## A0A287G758 Delta-1-pyrroline-5-carboxylate synthase, Hordeum vulgare

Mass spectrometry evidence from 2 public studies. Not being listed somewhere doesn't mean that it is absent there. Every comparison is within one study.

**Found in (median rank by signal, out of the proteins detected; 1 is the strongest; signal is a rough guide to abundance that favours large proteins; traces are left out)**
root [no. 560 of 1900 (1 study)]
root tip [no. 840 of 3900 (1 study)]
shoot [no. 770 of 1800 (1 study)]